# Trypanosoma cruzi TCDM_02059 (Dynein regulatory complex subunit 3)

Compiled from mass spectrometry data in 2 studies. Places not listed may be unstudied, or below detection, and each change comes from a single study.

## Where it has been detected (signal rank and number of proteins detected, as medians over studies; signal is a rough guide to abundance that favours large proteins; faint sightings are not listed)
cultured cells (Trypanosoma cruzi with Rattus norvegicus)	no. 1100 of 3100 (1 study)
cultured cells	no. 1700 of 3400 (2 studies, 1400 to 2100)

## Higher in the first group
metacyclic trypomastigotes vs epimastigotes [Trypanosoma cruzi Sylvio X10 metacyclic trypomastigotes purified from culture vs Trypanosoma cruzi Sylvio X10 epimastigotes from axenic culture]: 5.2x (n=4)
amastigotes vs epimastigotes [Trypanosoma cruzi Sylvio X10 amastigotes purified from infected H9-C2 cardiomyocyte cultures vs Trypanosoma cruzi Sylvio X10 epimastigotes from axenic culture]: 2.7x (n=4)
cell-derived trypomastigotes vs epimastigotes [Trypanosoma cruzi Sylvio X10 cell culture-derived trypomastigotes from infected H9-C2 cardiomyocyte cultures vs Trypanosoma cruzi Sylvio X10 epimastigotes from axenic culture]: 6.1x (n=4)